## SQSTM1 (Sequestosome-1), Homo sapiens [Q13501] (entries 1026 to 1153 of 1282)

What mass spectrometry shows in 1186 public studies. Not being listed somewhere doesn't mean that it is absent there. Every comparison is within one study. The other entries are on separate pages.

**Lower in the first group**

• human neocortex-derived neuroepithelial stem cell cultures; 120 days of differentiation vs undifferentiated stem cells: 1.6-fold (n=2)
• embryoid bodies differentiated from human H9 embryonic stem cells vs human H9 embryonic stem cells; embryoid body differentiation vs undifferentiated stem cells: 1.5-fold (n=3)
• FACS-sorted erythroid cells from in vitro differentiation of human CD34+ hematopoietic stem and progenitor cells; polychromatophilic stage vs late basophilic stage: 1.7-fold (n=4)
• patient-derived GNS166 glioma stem cells cultured as adherent neural stem cell cultures; 5 µM FRB56 vs untreated: 1.6-fold (n=4)
• human H1944 lung adenocarcinoma cells grown after hormone deprivation; hydrocortisone (2.75 µM, 48 h) vs vehicle: 2.5-fold (n=3)
• human HaCaT keratinocyte cells transduced with lentiviral shRNA; filaggrin shRNA knockdown vs scrambled shRNA control: 3-fold (n=4)
• human HCCLM3 hepatocellular carcinoma cells; TGFB1 (10 ng/mL, 48 h) vs untreated: 2.3-fold (n=3)
• human Flp-In T-REx HEK293 cells inducibly expressing V5-FLAG-tagged GCase or empty vector; E326K GCase overexpression vs empty vector: 1.5-fold (n=2)
• human Flp-In T-REx HEK293 cells inducibly expressing V5-FLAG-tagged GCase or empty vector; L444P GCase overexpression vs empty vector: 1.5-fold (n=2)
• human HEK293 cells; MRPS27 knockout vs wild type: 1.8-fold (n=4)
• human HEK293 cells; MRPS31 knockout vs wild type: 2-fold (n=4)
• cytosolic fraction of human HEK293 cells; MG132 vs untreated, in wild type: 2.3-fold (n=3)
• cytosolic fraction of human HEK293 cells; MG132 vs untreated, in Tim8b knockout: 2-fold (n=3)
• human HEK cells with inducible His-tagged SPG7; doxycycline-induced SPG7 E409Q vs uninduced (DMSO): 1.5-fold (n=5)
• extracellular vesicles from human HEK-293T cells; TSPAN2 overexpression vs CD63 overexpression: quantified only in CD63 (n=3)
• human induced pluripotent stem cells undergoing hepatogenic differentiation; day 12 of hepatogenic differentiation vs day 0 undifferentiated: 3.8-fold (n=4)
• human induced pluripotent stem cells undergoing hepatogenic differentiation; day 12 of HC3X differentiation vs day 0 undifferentiated: 2.5-fold (n=4)
• human induced pluripotent stem cells undergoing hepatogenic differentiation; day 20 of HC3X differentiation vs day 0 undifferentiated: 2-fold (n=4)
• human HT-1080 cells; PSTK knockout vs wild type, both treated with BSO: 1.7-fold (n=5)
• secretome (conditioned medium) of human Huh-7 cells; 5 uM alpha-amanitin (24 h) vs DMSO control: 1.4-fold (n=2)
• human HUVEC-CS endothelial cells cultured in SILAC medium; hypoxia (24 h) vs normoxia, both vehicle control: 6.3-fold (n=3)
• human hiPSC-derived Ngn2-induced neurons vs human hiPSCs; Ngn2-induced neurons (18 days) vs hiPSCs: 7.2-fold (n=2)
• human iPSC-derived NGN2-induced glutamatergic neurons; differentiation time point 10 vs time point 1: 2.9-fold (n=2)
• H9 human embryonic stem cells differentiating into induced neurons by NGN2 induction; day 1 vs day 0 of neuronal differentiation: 1.5-fold (n=2)
• H9 human embryonic stem cells differentiating into induced neurons by NGN2 induction; day 2 vs day 0 of neuronal differentiation: 2.1-fold (n=2)
• H9 human embryonic stem cells differentiating into induced neurons by NGN2 induction; day 4 vs day 0 of neuronal differentiation: 3.1-fold (n=2)
• H9 human embryonic stem cells differentiating into induced neurons by NGN2 induction; day 6 vs day 0 of neuronal differentiation: 2.9-fold (n=2); this study has 3 more such comparisons
• human iPSC-derived NGN2-induced glial-free excitatory neurons (igNeurons) differentiated from iPSCs; day 40 neurons vs undifferentiated iPSCs: 2.8-fold (n=3)
• human iPSC-derived cells carrying doxycycline-inducible NGN2, cultured feeder-free; day 7 of neuronal induction vs undifferentiated iPSCs: 1.7-fold (n=3)
• human induced pluripotent stem cells 201B7 vs human dermal fibroblasts HDF1388 in culture; iPSC 201B7 vs parental dermal fibroblasts: 2.3-fold (n=3)
• human induced pluripotent stem cells differentiated into keratinocytes in culture; day 17 of differentiation vs day 0: 1.5-fold (n=5)
• human KOLF2.1J iPSCs differentiated into neurons in culture; day 3 of neuronal differentiation vs undifferentiated iPSCs: 2.3-fold (n=5)
• human KOLF2.1J iPSCs differentiated into neurons in culture; day 7 of neuronal differentiation vs undifferentiated iPSCs: 2.7-fold (n=5)
• human KOLF2.1J iPSCs differentiated into neurons in culture; day 10 of neuronal differentiation vs undifferentiated iPSCs: 2.5-fold (n=5)
• human KOLF2.1J iPSCs differentiated into neurons in culture; day 14 of neuronal differentiation vs undifferentiated iPSCs: 3.3-fold (n=5); this study has 2 more such comparisons
• human NGN3-inducible iPSC-derived neurons (NGN3m line) differentiated in culture; day 1 vs day 0 of doxycycline-induced NGN3 differentiation: 4-fold (n=3)
• human NGN3-inducible iPSC-derived neurons (NGN3m line) differentiated in culture; day 3 vs day 0 of doxycycline-induced NGN3 differentiation: 4.1-fold (n=3)
• human NGN3-inducible iPSC-derived neurons (NGN3m line) differentiated in culture; day 5 vs day 0 of doxycycline-induced NGN3 differentiation: 2.7-fold (n=3)
• human Ff-I01 iPSCs differentiated into hepatocyte-like cells in 2D culture; day 4 of differentiation vs day 0 iPSCs: 2-fold (n=2)
• human Ff-I01 iPSCs differentiated into hepatocyte-like cells in 2D culture; day 11 of differentiation vs day 0 iPSCs: 1.3-fold (n=3)
• human K029A melanoma cells; pitavastatin (24 h) vs DMSO, in BRAF-inhibitor resistant cells: 1.3-fold (n=3)
• human LNCaP prostate cancer cells vs human RWPE-1 benign prostate epithelial cells; LNCaP prostate cancer cells vs benign RWPE-1 cells, both in MEM: 3.5-fold (n=3)
• early-stage non-small cell lung cancer tumours; large cell neuroendocrine carcinoma vs adenocarcinoma: 1.5-fold (n=10)
• human MCF7 breast cancer cells; tamoxifen-resistant (TAMR) cells with 4-hydroxytamoxifen vs parental cells in normal medium: 1.7-fold (n=3)
• human MDA-MB-231 breast cancer cells; CD44 siRNA knockdown vs control: 1.6-fold (n=3)
• human MDA-MB-231 breast cancer cells; NEDD4 siRNA knockdown vs control siRNA: 1.4-fold (n=3)
• human MDA-MB-231 breast cancer cells; Melbourne Medium vs conventional DMEM, both in 2D culture: 2.5-fold (n=4)
• human MM1.S multiple myeloma cells; dexamethasone vs solvent control: 2.1-fold (n=4)
• human MM1.S multiple myeloma cells; dexamethasone plus spironolactone 10 µM vs solvent control: 1.9-fold (n=4)
• human MM.1S multiple myeloma cells; E14 (1 µM, 18 h) vs DMSO: 1.6-fold (n=4)
• primary human monocyte-derived macrophages differentiated in vitro from blood CD14+ monocytes; M2c (M-CSF, then IL-10) vs M1 (GM-CSF, then LPS and IFN-γ): 2.8-fold (n=4)
• human NB1 neuroblastoma cells; ALKAL2 with lorlatinib vs ALKAL2 alone, 24 h: 2.1-fold (n=2)
• 3D neural stem cell spheroids derived from human SBAD2 iPSCs by neural induction vs human SBAD2 induced pluripotent stem cells; day 21 neural stem cells vs day 0 iPSCs: quantified only in hiPSC D0 (n=5)
• human PANC-1 pancreatic cancer cells; RMC-7977 (168 h) vs DMSO: 1.6-fold (n=3)
• human PaTu-8988T pancreatic cancer cells; 500 nM brequinar (24 h) vs DMSO: 1.5-fold (n=3)
• human PaTu-8988T pancreatic cancer cells; 5 uM brequinar (24 h) vs DMSO: 2.5-fold (n=3)
• human PC3 prostate cancer cells vs human RWPE-1 benign prostate epithelial cells; PC3 prostate cancer cells vs benign RWPE-1 cells, both in MEM: 1.5-fold (n=3)
• human POE Ewing sarcoma cells with doxycycline-inducible EWSR1-FLI1 shRNA; doxycycline-induced EWSR1-FLI1 knockdown vs untreated: 1.5-fold (n=3)
• primary human hepatocytes in culture; diclofenac (6 h) vs untreated: 1.6-fold (n=3)
• human RD embryonal rhabdomyosarcoma cells; STAU1 knockdown vs control: 1.6-fold (n=3)
• human ReNcell neural stem cells differentiated into neurons; day 3 vs day 0 of neuronal induction, 2D culture: 2-fold (n=2)
• human ReNcell neural stem cells differentiated into neurons; day 8 vs day 0 of neuronal induction, 2D culture: 1.5-fold (n=2)
• human ReNcell neural stem cells differentiated into neurons; day 18 vs day 0 of neuronal induction, 2D culture: 1.6-fold (n=2)
• human ReNcell neural stem cells differentiated into neurons; day 3 vs day 0 of neuronal induction, 3D culture: 1.6-fold (n=2)
• human ReNcell neural stem cells differentiated into neurons; day 8 vs day 0 of neuronal induction, 3D culture: 1.4-fold (n=2)
• human RWPE-1 benign prostate epithelial cells; KSFM vs MEM culture medium in RWPE-1 cells: 2.9-fold (n=3)
• human SH-SY5Y neuroblastoma cells; differentiated vs undifferentiated, wild type: 1.6-fold (n=3)
• human SK-HEP-1 hepatocellular carcinoma cells; 3D culture vs 2D culture: 1.8-fold (n=4)
• human SNU-C5 colorectal cancer cells; EPEC-1 infection (2 h) vs uninfected: 1.3-fold (n=2)
• human pluripotent stem cells differentiating into cerebral organoids; 4 days vs 0 min of differentiation: 1.5-fold (n=4)
• human pluripotent stem cells differentiating into cerebral organoids; 8 days vs 0 min of differentiation: 1.6-fold (n=4)
• human SW1222 colorectal cancer cells; hypoxia vs normoxia, both at pH 7.4: 2.2-fold (n=3)
• human SW1222 colorectal cancer cells; hypoxia vs normoxia, both at pH 6.4: 1.8-fold (n=3)
• human SW620 colorectal adenocarcinoma cells vs human SW480 colorectal adenocarcinoma cells; SW620 vs SW480 cells: 1.4-fold (n=3)
• human T-5H-FC#1 myxoid liposarcoma model cells transduced with lentiviral shRNA, grown as adherent monolayer cultures; GPX1 shRNA knockdown vs non-targeting control shRNA: 1.8-fold (n=3)
• PMA-differentiated human THP-1 macrophages; MVA infection (12 h) vs mock-infected (12 h): 1.6-fold (n=2)
• PMA-differentiated human THP-1 macrophages; MVA infection with cytosine arabinoside (12 h) vs mock-infected (12 h): 1.6-fold (n=2)
• human U251 glioblastoma cells; 10 µM L41 (72 h) vs untreated: 1.9-fold (n=3)
• human U251 glioblastoma cells; 10 µM ALGERNON (72 h) vs untreated: 2-fold (n=3)
• chromatin fraction of human U2OS cells; H2O2 (5 min) vs untreated: 1.6-fold (n=4)
• chromatin fraction of human U2OS cells; H2O2 (60 min) vs untreated: 1.8-fold (n=4)
• human WI-38 fibroblast cells; aging vs control: 2.4-fold

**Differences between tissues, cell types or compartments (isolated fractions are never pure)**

• Homo sapiens; embryonal carcinoma cells vs foreskin fibroblasts: 2.7-fold lower (n=3)
• Homo sapiens A549 cells; late vs early endosomes, infected without amphotericin B: 2.6-fold higher (n=3)
• Homo sapiens CD4+ T cells; nucleus vs cytosol, resting cells: 2-fold lower (n=3)
• Homo sapiens CD4+ T cells; membrane/organelle fraction vs cytosol, resting cells: 1.8-fold lower (n=3)
• Homo sapiens cultured cells; nucleus vs cytoplasm in mock-infected cells: 1.9-fold higher (n=4)
• Homo sapiens; embryonic stem cells vs foreskin fibroblasts: 19-fold lower (n=3)
• Homo sapiens; fibroblasts vs embryonic stem cells: 1.8-fold higher (n=3)
• Homo sapiens; fibroblasts vs iPSCs: 3.2-fold higher (n=3)
• Homo sapiens; foreskin fibroblasts vs H9 embryonic stem cells: 1.7-fold higher (n=3)
• Homo sapiens foreskin fibroblasts; nuclear vs cytoplasmic fraction, mock-infected: 3.6-fold higher (n=3)
• Homo sapiens plasma membrane; HBMEC/ciB vs hCMEC/D3 plasma membrane: 1.6-fold lower (n=3)
• Homo sapiens; immortalized HCMEC/D3 cells vs primary HBMVEC: 1.9-fold higher (n=3)
• Homo sapiens; hepatic stellate cells vs hepatocytes: 4.9-fold higher (n=3)
• Homo sapiens; HT-29 cells vs iPSCs: 3.2-fold higher (n=3)
• Homo sapiens; Huh-7 Lunet hepatoma cells vs HEK293 cells: 4.4-fold higher (n=4)
• Homo sapiens; hiPS cells vs HEK293 cells, both carrying inducible KRAB-dCas9: 3.2-fold higher (n=3)
• Homo sapiens; KURAMOCHI vs OVSAHO cells: 2.9-fold lower (n=6)
• Homo sapiens; KURAMOCHI vs NIHOVCAR3 cells: 2.8-fold lower (n=6)
• Homo sapiens; KURAMOCHI vs CAOV3 cells: 47-fold lower (n=6)
• Homo sapiens; MCF-7 vs HEK293 cells: 3.6-fold higher (n=3)
• extracellular vesicles from human MDA-MB-231 breast cancer cells; MoVes vs small EVs: 2-fold higher (n=3)
• Homo sapiens trophectoderm stem cells; extracellular vesicles vs whole cell lysate: 1.5-fold lower (n=6)

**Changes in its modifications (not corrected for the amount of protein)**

• K13 GlyGly(K) remnant of ubiquitin and ISG15 conjugation (Q13501): lipid droplets isolated from oleic acid-treated, Mycobacterium tuberculosis-infected human THP-1 macrophages; ISG15 knockdown vs control: 2-fold higher (n=3)
• K141 acetylation (Q13501): human HAP1 cells; HDAC3 knockout with catalytically inactive HDAC3 vs wild type: 2.1-fold higher (n=3)
• K157 ubiquitination (GlyGly-Lys) (Q13501): human A549-ACE2 cells; SARS-CoV-2 infection (24 h) vs mock: quantified only in SARS-CoV-2 24 h (n=4)
• K281 ubiquitination (GlyGly-Lys) (Q13501): human A549-ACE2 cells; SARS-CoV-2 infection (24 h) vs mock: 3.1-fold higher (n=4)
• K435 ubiquitination (diGly remnant on lysine) (Q13501): human SH-SY5Y cells; CCNF knockout vs wild type: 1.9-fold higher (n=4)
• S152 phosphorylation (Q13501): human MM.1S multiple myeloma cells; 18 nM carfilzomib (24 h) vs DMSO: 28-fold higher (n=3)
• S152 phosphorylation (Q13501): human pancreatic ductal adenocarcinoma cells; copanlisib plus subasumstat (24 h) vs vehicle control (24 h): 1.7-fold higher (n=3)
• S170 phosphorylation (Q13501): human H1944 lung adenocarcinoma cells grown after hormone deprivation; hydrocortisone (2.75 µM, 48 h) vs vehicle: 5-fold lower (n=3)
• S176 phosphorylation (Q13501): human MM.1S multiple myeloma cells; 18 nM carfilzomib (24 h) vs DMSO: 17-fold higher (n=3)
• S182 phosphorylation (Q13501): human cardiac myocytes (HCM) in culture; 10% serum (10 min) vs untreated: 11-fold lower (n=4)
• S182 phosphorylation (Q13501): human HCT116 cells; Salmonella infection (30 min) vs uninfected: 1.8-fold higher (n=3)
• S207 phosphorylation (Q13501): human HaCaT cells; 10% serum (10 min) vs untreated: 2.8-fold lower (n=4)
• S207 phosphorylation (Q13501): human MM.1S multiple myeloma cells; 18 nM carfilzomib (24 h) vs DMSO: 11-fold higher (n=3)
• S207 phosphorylation (Q13501): human retinal pigment epithelial cells; USP7 inhibitor (2 h) vs untreated: 1.4-fold higher (n=3)
• S207 phosphorylation (Q13501): human retinal pigment epithelial cells; USP7 inhibitor (4 h) vs untreated: 1.6-fold higher (n=2)
• S207 phosphorylation (Q13501): human retinal pigment epithelial cells; okadaic acid vs untreated: 1.8-fold higher (n=3)
• S207 phosphorylation (Q13501): human SW-480 colorectal adenocarcinoma cells; LB-100 (4 µM, 12 h) vs untreated: 3.2-fold higher (n=4)
• S224 phosphorylation (Q13501): human retinal pigment epithelial cells; USP7 inhibitor (2 h) vs untreated: 1.5-fold higher (n=3)
• S224 phosphorylation (Q13501): human retinal pigment epithelial cells; USP7 inhibitor (4 h) vs untreated: 1.9-fold higher (n=2)
• S224 phosphorylation (Q13501): human retinal pigment epithelial cells; okadaic acid vs untreated: 2.5-fold higher (n=3)
• S226 phosphorylation (Q13501): human BT-474 cells; 10% serum (10 min) vs untreated: 1.9-fold higher (n=4)
• S226 phosphorylation (Q13501): human PANC-1 pancreatic carcinoma cells; vvDD-IL2 vaccinia virus infection vs mock: 1.7-fold higher (n=4)
• S229 phosphorylation (Q13501): human PANC-1 pancreatic carcinoma cells; vvDD-IL2 vaccinia virus infection vs mock: 3.1-fold higher (n=4)
• S229 phosphorylation (Q13501): human skin-derived mast cells cultured from skin; SCF (8 min) vs untreated: quantified only in SCF 8 min (n=3)